== PC O-16:0_22:4 ==

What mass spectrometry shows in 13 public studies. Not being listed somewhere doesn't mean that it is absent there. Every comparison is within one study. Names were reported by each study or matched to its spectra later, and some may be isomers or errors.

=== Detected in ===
• MIA PaCa-2 cells (Homo sapiens)  3 studies
• PANC-1 cells (Homo sapiens)  2 studies
• right ventricle (Ovis aries)  2 studies
• tongue (Homo sapiens)  1 study
• dedifferentiated liposarcoma cells (Homo sapiens)  1 study
• testis (Mus musculus)  1 study
• embryonic fibroblasts (Mus musculus)  1 study
• blood plasma (Mus musculus)  1 study
• liver (Mus musculus)  1 study
• brain (Mus musculus)  1 study
• blood serum (Rattus norvegicus)  1 study

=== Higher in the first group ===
• adipose tissue of wild-caught male Mozambique tilapia from Loskop Dam | pansteatitis vs healthy, in males | 5.2x (n=9)
• blood plasma of male C57BL/6 mice | high-fat diet for 10 weeks vs chow diet, both in adult mice | 3.9x (n=10)
• tongue epithelial tissue of oral cancer patients | oral squamous cell carcinoma vs healthy contralateral tongue tissue | 3.8x (n=10)

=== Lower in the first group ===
• testis of 8-10 week old male C57BL/6J mice | Fads2 knockout vs wild type | 3.3x (n=3)